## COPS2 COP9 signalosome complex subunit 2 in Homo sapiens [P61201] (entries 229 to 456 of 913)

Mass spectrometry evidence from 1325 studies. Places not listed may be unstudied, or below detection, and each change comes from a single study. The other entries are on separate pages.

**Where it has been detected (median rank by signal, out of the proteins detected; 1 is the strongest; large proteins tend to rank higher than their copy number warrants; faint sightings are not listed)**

- iPSC-derived endothelial cells; #1200 of 6700 (1 study)
- SH-SY5Y cells; #1300 of 7300 (14 studies, middle half 1100 to 1400)
- MDA-MB-468 cells; #1100 of 5600 (5 studies, 940 to 2000)
- organotypic epidermis; #1200 of 6700 (1 study)
- heart left ventricle; #990 of 4300 (4 studies, 900 to 1200)
- bone marrow stromal cells; #810 of 2800 (2 studies, 570 to 1000)
- memory T cells; #1100 of 5500 (1 study)
- HEK293A cells; #1000 of 4400 (1 study)
- PLB-985 cells; #1200 of 5900 (1 study)
- ACH-3P cells; #780 of 2600 (1 study)
- COR-L24 cells; #1400 of 8500 (1 study)
- NCI-H1975 cells; #1100 of 5500 (2 studies, 890 to 1400)
- cerebral organoids; #1100 of 5400 (9 studies, middle half 990 to 1200)
- liver endothelial cells; #1400 of 8400 (1 study)
- cerebellum; #940 of 3700 (5 studies, 620 to 2300)
- U937 cells; #1100 of 5400 (6 studies, 800 to 1300)
- HUVEC; #1200 of 6000 (7 studies, 610 to 1300)
- peripheral blood mononuclear cells; #1200 of 5900 (5 studies, 660 to 1800)
- articular chondrocytes; #1300 of 7200 (1 study)
- double-positive cells; #1200 of 5800 (1 study)
- neurons; #1200 of 5800 (1 study)
- HT-1080 cells; #1100 of 5000 (5 studies, 860 to 1400)
- HEK293T cells (Homo sapiens with Severe acute respiratory syndrome coronavirus 2); #1100 of 5200 (1 study)
- ARPE-19 cells; #1300 of 6600 (2 studies, 1000 to 1500)
- differentiated neural progenitor cells; #1200 of 5900 (1 study)
- OVCAR-3 cells; #1400 of 8700 (2 studies, 1300 to 1500)
- skin organoid epidermis; #1300 of 7100 (1 study)
- carotid atherosclerotic plaque; #1000 of 4400 (1 study)
- blood outgrowth endothelial cells; #1400 of 8300 (1 study)
- Hs 578T cells; #1200 of 5600 (2 studies, 540 to 1800)
- HCT116 cells; #1100 of 5100 (34 studies, middle half 1000 to 1400)
- pancreatic stellate cells; #1000 of 4200 (1 study)
- WI-38 cells; #780 of 2500 (1 study)
- PeTa cells; #940 of 3700 (1 study)
- iPSC-derived neurons; #1300 of 6800 (6 studies, 780 to 1900)
- myoblasts; #810 of 2700 (2 studies, 800 to 820)
- OCI-AML5 cells; #1200 of 5900 (1 study)
- A549-hACE2 cells (Homo sapiens with Severe acute respiratory syndrome coronavirus 2); #1300 of 6700 (1 study)
- SK-HEP-1 cells; #940 of 3600 (1 study)
- PC-3 cells; #1300 of 6400 (9 studies, middle half 1100 to 1400)
- patient-derived glioblastoma cells; #1000 of 4100 (1 study)
- 22Rv1 cells; #1100 of 5100 (9 studies, middle half 980 to 1400)
- THP-1 cells (Homo sapiens with Semliki Forest virus); #1100 of 4900 (1 study)
- RD cells (Homo sapiens with Enterovirus A71); #800 of 2600 (1 study)
- UM-UC-3 cells; #1000 of 4100 (2 studies, 970 to 1100)
- pelvis bone marrow; #1200 of 5500 (1 study)
- brainstem organoids; #860 of 3000 (1 study)
- NCI-H838 cells; #880 of 3100 (1 study)
- HEK293 cells; #1200 of 5700 (50 studies, middle half 970 to 1500)
- iPSC-derived cortical neurons; #1200 of 5500 (2 studies, 760 to 1600)
- mesangial cells; #1300 of 6800 (1 study)
- Ishikawa cells; #1200 of 5400 (2 studies, 1100 to 1200)
- KYSE-270 cells; #1400 of 8300 (1 study)
- astrocytes (Homo sapiens with Human immunodeficiency virus 1 with Severe acute respiratory syndrome coronavirus 2); #1200 of 5600 (1 study)
- A549-hACE2 cells; #1300 of 6700 (1 study)
- SW480 cells; #1300 of 6700 (8 studies, middle half 1100 to 1800)
- dentate gyrus; #1100 of 4900 (1 study)
- blood platelets; #810 of 2600 (4 studies, 410 to 1200)
- testis; #1000 of 3900 (2 studies, 690 to 1300)
- stem cell-derived islets; #1100 of 4700 (1 study)
- LPS141 cells; #1300 of 6600 (1 study)
- A375 cells; #1200 of 5800 (15 studies, middle half 1000 to 1400)
- mature monocyte-derived dendritic cells; #990 of 3800 (1 study)
- platelets; #930 of 3300 (6 studies, 440 to 2000)
- meibomian gland carcinoma cells; #990 of 3800 (1 study)
- valve interstitial cells; #1400 of 7600 (1 study)
- liver sinusoidal endothelial cells; #1300 of 6800 (1 study)
- skull bone marrow; #1100 of 4300 (1 study)
- kidney tubulointerstitium; #1300 of 6800 (1 study)
- cardiac organoids; #1200 of 5200 (2 studies)
- GSC456 glioblastoma stem cells; #1400 of 7000 (1 study)
- SU.86.86 cells; #1400 of 7900 (1 study)
- SW1990 cells; #1400 of 7000 (1 study)
- NCI-H1568 cells; #1400 of 7200 (1 study)
- olfactory bulb; #900 of 3000 (2 studies, 760 to 1000)
- bone marrow mesenchymal progenitor cells; #960 of 3500 (1 study)
- lymphoma cell lines; #1600 of 9100 (1 study)
- endothelial colony forming cells; #1500 of 8300 (1 study)
- HL-60 cells; #1100 of 4600 (6 studies, 700 to 1600)
- bronchial epithelial cells (Homo sapiens with Severe acute respiratory syndrome-related coronavirus); #1200 of 5400 (1 study)
- thrombus; #690 of 1800 (2 studies, 200 to 1200)
- AsPC-1 cells; #1200 of 5300 (2 studies, 1000 to 1400)
- peripheral blood leukocytes; #1000 of 4100 (1 study)
- bronchial epithelial cells (Homo sapiens with Severe acute respiratory syndrome coronavirus 2); #1200 of 5400 (1 study)
- U2OS cells; #1200 of 5200 (18 studies, middle half 950 to 1500)
- BJ fibroblasts; #820 of 2500 (1 study)
- H9 embryonic stem cells; #1100 of 4600 (1 study)
- perirhinal cortex; #1200 of 4900 (1 study)
- temporal cortex; #1100 of 4800 (2 studies, 1000 to 1300)
- HCCLM3 cells; #1300 of 5800 (1 study)
- BE(2)-C cells; #1200 of 5400 (2 studies, 1000 to 1400)
- trophoblast stem cells; #1200 of 5200 (2 studies, 950 to 1500)
- luminal progenitor cells; #1300 of 5800 (1 study)
- Flp-In T-REx 293 cells; #1500 of 8300 (1 study)
- KG-1 cells; #1300 of 6000 (1 study)
- bone marrow plasma cells; #1200 of 4900 (2 studies, 1100 to 1300)
- HMEC-1 cells; #970 of 3300 (1 study)
- melanoma; #1400 of 7300 (3 studies, 940 to 2200)
- AC16 cells; #1400 of 6500 (2 studies, 1200 to 1500)
- Huh7 cells (Homo sapiens with Severe acute respiratory syndrome coronavirus 2); #1300 of 5900 (2 studies, 830 to 1800)
- EBC-1 cells; #1200 of 5000 (2 studies, 1100 to 1300)
- A549 cells (Homo sapiens with Human adenovirus C serotype 5); #1300 of 5600 (1 study)
- PSN1 cells; #1600 of 8900 (1 study)
- MAST109 cells; #1600 of 8700 (1 study)
- olfactory neuroepithelial cells; #920 of 2900 (1 study)
- HFF-1 cells; #1200 of 4700 (4 studies, 780 to 1800)
- HFF-1 cells (Homo sapiens with Monkeypox virus); #940 of 3000 (1 study)
- LNCaP-abl cells; #740 of 1900 (1 study)
- mammary epithelial and breast cancer cell lines; #1100 of 4300 (1 study)
- bronchial epithelial cells; #1200 of 4600 (2 studies, 1100 to 1200)
- adipose tissue mast cells; #940 of 3000 (1 study)
- MIA PaCa-2 cells; #1300 of 5600 (10 studies, middle half 1100 to 1400)
- MelJuSo cells; #1200 of 5000 (2 studies, 1200 to 1300)
- Caco-2 cells (Homo sapiens with Severe acute respiratory syndrome coronavirus 2); #1200 of 5100 (4 studies, 710 to 1300)
- Calu-3 cells (Homo sapiens with Severe acute respiratory syndrome coronavirus 2); #1500 of 7400 (4 studies, 940 to 2300)
- adipocytes; #1100 of 3700 (2 studies, 900 to 1200)
- umbilical vein endothelial cells; #1100 of 4100 (6 studies, 880 to 1800)
- SK-MEL-239 cells; #1200 of 4700 (1 study)
- MM.1S cells; #1300 of 5600 (8 studies, middle half 1000 to 1700)
- OE19 cells; #1000 of 3200 (1 study)
- dental pulp stem cells; #1200 of 4400 (1 study)
- Panc-1 cells; #1300 of 5900 (7 studies, 1000 to 1800)
- OCI-AML2 cells; #1300 of 5200 (2 studies, 1200 to 1300)
- KMS-34 cells; #1200 of 4700 (1 study)
- RS4;11 cells; #1300 of 5800 (1 study)
- right ventricle myocardium; #900 of 2600 (1 study)
- DU145 cells; #1400 of 6200 (2 studies, 1300 to 1500)
- BEAS-2B cells; #1300 of 5100 (2 studies, 1200 to 1300)
- Huh1 cells; #1400 of 5900 (2 studies, 1300 to 1400)
- aortic endothelial cells; #1400 of 6100 (2 studies)
- 92-1 cells; #960 of 2900 (1 study)
- SK-N-SH cells (Homo sapiens with Severe acute respiratory syndrome coronavirus 2); #1200 of 4600 (1 study)
- naive pluripotent stem cells; #1200 of 4300 (1 study)
- amygdala; #740 of 1700 (1 study)
- bone marrow mesenchymal stromal cells; #1200 of 4800 (2 studies, 970 to 1500)
- pancreatic duct-like organoids; #1300 of 5200 (2 studies, 1200 to 1400)
- monocyte-derived mature dendritic cells; #1100 of 3900 (1 study)
- ME-1 cells; #1400 of 5800 (1 study)
- Huh7 cells; #1500 of 7000 (12 studies, middle half 1200 to 1900)
- K562 cells; #1400 of 5900 (23 studies, middle half 860 to 1600)
- RPMI-8226 cells; #1400 of 6200 (2 studies)
- lymphoblastoid cells; #1100 of 3600 (2 studies, 950 to 1200)
- PEER cells; #1000 of 3400 (1 study)
- HT-29 cells; #1600 of 7500 (5 studies, 1000 to 1700)
- retinal pigment epithelium; #1500 of 7100 (1 study)
- SK-MEL-2 cells; #1500 of 6600 (1 study)
- diffuse intrinsic pontine glioma cells; #920 of 2600 (1 study)
- BT40 cells; #1200 of 4600 (1 study)
- skeletal muscle fibers; #800 of 2000 (7 studies, 410 to 1400)
- patient-derived tumoroids; #1500 of 6600 (1 study)
- MCF7 and T47D cells; #1600 of 7400 (1 study)
- A431/CCKBR cells; #1100 of 3500 (1 study)
- glioblastoma primary cells; #1000 of 3200 (1 study)
- LN-229 cells; #810 of 2000 (2 studies, 560 to 1100)
- H1299 cells; #1600 of 7300 (3 studies, 1200 to 1600)
- iPSC-derived midbrain dopaminergic neurons; #1500 of 6800 (2 studies, 1300 to 1700)
- gastric cancer cell lines; #1600 of 7500 (1 study)
- NCH82 cells; #930 of 2600 (1 study)
- brainstem; #1200 of 4000 (1 study)
- ES-2 cells; #1300 of 4800 (1 study)
- A549 cells; #1400 of 6200 (29 studies, middle half 1100 to 1600)
- type 2 skeletal muscle fibers; #800 of 1900 (1 study)
- KG-1a cells; #1400 of 6000 (1 study)
- MOLT-4 cells; #1400 of 5600 (2 studies, 1000 to 1700)
- iPSC-derived cardiomyocytes; #1300 of 4600 (8 studies, middle half 1000 to 1400)
- substantia nigra; #1000 of 3200 (4 studies, 620 to 2400)
- pancreatic cancer cells; #1500 of 6300 (3 studies, 1100 to 2000)
- LS174T cells; #1300 of 4700 (2 studies, 1200 to 1400)
- colon cancer cells; #1500 of 6100 (1 study)
- LM3 cells; #1300 of 5300 (1 study)
- sperm; #1300 of 5000 (5 studies, 820 to 2400)
- urinary bladder; #1300 of 4600 (1 study)
- MCF-7 cells; #1300 of 4800 (28 studies, middle half 1100 to 1600)
- sensorimotor cortex; #1100 of 3200 (1 study)
- skeletal muscle; #890 of 2300 (14 studies, middle half 720 to 1200)
- SK-OV-3 cells; #1200 of 4400 (4 studies, 980 to 1600)
- skin tumor; #1500 of 6500 (1 study)
- MDA-MB-231 cells; #1300 of 4600 (36 studies, middle half 930 to 1500)
- UPMD2 cells; #1100 of 3200 (1 study)
- conventional CD4+ T cells; #1000 of 3000 (1 study)
- B cells; #1200 of 4400 (2 studies, 850 to 1600)
- pancreatic islets; #1300 of 4700 (3 studies, 1000 to 1300)
- NIH:OVCAR-3 cells; #1300 of 4900 (1 study)
- cardiac fibroblasts; #1100 of 3200 (2 studies, 970 to 1200)
- intestinal epithelial cell monolayers; #1400 of 5500 (1 study)
- middle temporal gyrus; #1100 of 3200 (1 study)
- Kasumi-1 cells; #1300 of 4500 (3 studies, 800 to 2300)
- HK-2 cells (Homo sapiens with Severe acute respiratory syndrome coronavirus 2); #1200 of 4300 (1 study)
- SW48 cells; #1100 of 3400 (1 study)
- skin mast cells; #1000 of 2900 (1 study)
- 451Lu cells; #1200 of 4000 (1 study)
- THP-1 macrophages; #1300 of 4800 (8 studies, middle half 1200 to 1700)
- MO3.13 cells; #960 of 2600 (2 studies, 680 to 1300)
- vertebra bone marrow; #1400 of 5400 (1 study)
- foreskin fibroblasts; #1000 of 3000 (3 studies, 870 to 1100)
- MNT-1 cells; #1500 of 5800 (2 studies, 970 to 1900)
- A549 cells (Homo sapiens with Severe acute respiratory syndrome coronavirus 2); #1200 of 4100 (4 studies, 1000 to 1400)
- prefrontal cortex; #780 of 1600 (3 studies, 660 to 1100)
- HSMM-C3 cells; #1200 of 4100 (1 study)
- MOLM-13 cells; #1300 of 4800 (4 studies, 1100 to 1700)
- granulosa cells; #1200 of 4000 (4 studies, 1100 to 1900)
- JHOC-5 cells; #1600 of 6900 (2 studies)
- Caco-2 cells; #1300 of 4900 (6 studies, 680 to 2200)
- regulatory T cells; #1100 of 3100 (1 study)
- QBI-293 cells; #1600 of 7000 (1 study)
- dermal fibroblasts; #1400 of 5300 (10 studies, middle half 1100 to 1600)
- H292 cells; #790 of 1700 (1 study)
- thymus; #1100 of 3100 (1 study)
- ovarian clear cell carcinoma cells; #1500 of 6100 (1 study)
- SEM cells; #1700 of 8100 (1 study)
- C-28/I2 cells; #1200 of 3800 (1 study)
- iPS cells; #1200 of 3800 (4 studies, 910 to 1600)
- neural progenitor cells; #1200 of 4000 (6 studies, 520 to 1300)
- skin fibroblasts; #1200 of 3900 (8 studies, middle half 960 to 1600)
- mature monocyte-derived dendritic cells (Homo sapiens with human herpesvirus 1); #1200 of 3800 (1 study)
- H441 cells; #1700 of 7600 (3 studies, 1500 to 1800)
- OVCAR-8 cells; #1500 of 6000 (3 studies, 1300 to 1500)
- hepatic stellate cells; #1600 of 6400 (1 study)
- monocyte-derived mature dendritic cells (Homo sapiens with Human alphaherpesvirus 1); #1200 of 3900 (1 study)
- Patu-T cells; #1000 of 2800 (1 study)
- SQ20B cells; #1100 of 3200 (1 study)
- pancreatic tumor; #1700 of 7600 (3 studies, 1100 to 1700)
- A431 cells; #1500 of 6200 (4 studies, 1400 to 1600)
- choroid plexus organoids; #1600 of 6300 (1 study)
- naive B cells; #1100 of 3300 (2 studies, 960 to 1300)
- Calu-3 cells; #1700 of 7400 (2 studies, 1200 to 2200)
- AML blasts; #1500 of 5800 (2 studies)
- trophectoderm-like cells; #1800 of 8600 (1 study)